== Mannosyl-oligosaccharide 1,2-alpha-mannosidase IA (MAN1A1) in Sus scrofa ==

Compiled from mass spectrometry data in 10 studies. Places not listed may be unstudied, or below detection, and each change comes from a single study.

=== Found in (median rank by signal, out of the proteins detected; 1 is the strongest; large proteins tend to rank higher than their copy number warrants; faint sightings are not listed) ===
liver [#550 of 5600 (1 study)]
cecum [#460 of 3500 (1 study)]
proximal colon [#650 of 3500 (1 study)]
lung [#1000 of 6100 (1 study)]
ileum [#800 of 3300 (1 study)]
duodenum [#840 of 3500 (1 study)]
longissimus dorsi muscle [#1300 of 5100 (1 study)]
pancreatic ductal organoids [#1800 of 8300 (1 study)]
pituitary gland [#1900 of 6400 (1 study)]
endometrium [#2200 of 5100 (1 study)]
muscle satellite cells [#1700 of 2700 (1 study)]
jejunum [#2100 of 3500 (1 study)]
anterior pituitary cells [#3900 of 6400 (1 study)]

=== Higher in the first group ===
postnatal day 28 vs adult — liver microsomes of Göttingen minipigs — 1.5-fold (n=4)
postnatal day 7 vs adult — liver microsomes of Göttingen minipigs — 2.2-fold (n=4)
postnatal day 3 vs adult — liver microsomes of Göttingen minipigs — 2.3-fold (n=4)
gestational day 108 vs adult — liver microsomes of Göttingen minipigs — 2.6-fold (n=4)